Os01g0778800 Os01g0778800 protein in Oryza sativa

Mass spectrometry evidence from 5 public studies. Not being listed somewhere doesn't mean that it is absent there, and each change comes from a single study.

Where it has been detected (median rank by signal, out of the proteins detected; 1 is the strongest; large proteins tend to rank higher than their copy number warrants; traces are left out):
- seedling | no. 1200 of 4200 (1 study)
- leaf | no. 2200 of 7500 (3 studies, 1200 to 2300)
- shoot | no. 1900 of 4300 (1 study)
- shoot (Oryza sativa with Rhizoctonia solani) | no. 2300 of 4300 (1 study)
- seed | no. 3500 of 6000 (1 study)

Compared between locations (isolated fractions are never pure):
- Oryza sativa | seed vs leaf | 4.3× lower (n=3)